**Inositol-3-phosphate synthase 1 (INO1), Plasmodium falciparum**

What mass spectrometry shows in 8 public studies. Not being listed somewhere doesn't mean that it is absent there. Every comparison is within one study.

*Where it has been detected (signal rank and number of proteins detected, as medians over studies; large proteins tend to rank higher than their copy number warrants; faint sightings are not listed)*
• asexual blood stage (Plasmodium falciparum with Homo sapiens) | #87 of 5900 (1 study)
• cultured cells | #120 of 3500 (3 studies, 88 to 280)
• stage V gametocytes | #110 of 2300 (1 study)
• ookinetes | #91 of 1400 (1 study)
• gametocytes | #560 of 3300 (2 studies, 130 to 1000)

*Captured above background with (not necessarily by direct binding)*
• clathrin heavy chain-GFP pull-down vs untagged wild-type control pull-down — anti-GFP pull-downs from cytosol of Plasmodium falciparum 3D7-infected red blood cells — 9.3-fold (n=2)